THIO (Thioredoxin) in Salmo salar [B5X6M7]

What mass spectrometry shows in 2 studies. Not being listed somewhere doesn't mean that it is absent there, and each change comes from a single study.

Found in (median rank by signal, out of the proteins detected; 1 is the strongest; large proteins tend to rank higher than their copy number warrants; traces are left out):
* skin mucus [rank 420 of 860 (1 study)]
* telencephalon [rank 2000 of 9700 (1 study)]
* medulla oblongata [rank 2400 of 9100 (1 study)]
* pituitary gland [rank 2600 of 9400 (1 study)]
* cerebellum [rank 2800 of 9300 (1 study)]
* optic tectum [rank 2900 of 9400 (1 study)]